CELE_F13D12.5, Transmembrane protein in Caenorhabditis elegans

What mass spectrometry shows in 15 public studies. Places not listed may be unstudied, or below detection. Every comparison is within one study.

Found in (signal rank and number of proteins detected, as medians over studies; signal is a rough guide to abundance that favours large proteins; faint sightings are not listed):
adult worm [no. 1000 of 1900 (1 study)]
gonad [no. 1200 of 2500 (1 study)]
whole organism [no. 2400 of 4500 (3 studies, 1500 to 2500)]
young adult [no. 2700 of 5200 (2 studies, 2400 to 3100)]
whole body [no. 2800 of 5100 (4 studies, 2000 to 2900)]
whole animal [no. 2900 of 5500 (2 studies, 2300 to 3500)]

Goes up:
adult day 10 vs adult day 1 [single whole adult Caenorhabditis elegans worms]: 3x (n=10)
adult day 10 vs adult day 5 [single whole adult Caenorhabditis elegans worms]: 2.1x (n=10)
tif-1A RNAi vs control RNAi at adult day 12 [whole adult Caenorhabditis elegans worms fed E. coli HT115]: 1.7x (n=5)
cisplatin (300 ug/ml, 6 h) vs untreated [1-day-old adult Caenorhabditis elegans wild-type worms]: 1.5x (n=4)

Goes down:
day 6 vs day 0, wild type [insoluble protein aggregates from Caenorhabditis elegans]: 1.7x (n=3)
day 5 vs day 1 of adulthood, wild type [whole adult C. elegans worms]: 1.7x (n=4)

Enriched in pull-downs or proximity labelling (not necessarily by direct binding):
SUTU-7::TurboID pull-down vs rab-3 promoter TurboID control pull-down [streptavidin pull-downs from whole-worm lysates of Caenorhabditis elegans]: 3900x (n=3)

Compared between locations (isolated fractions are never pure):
gonad vs intestine, tissue pooled from five worms [Caenorhabditis elegans]: quantified only in gonad, 5 worms (n=4)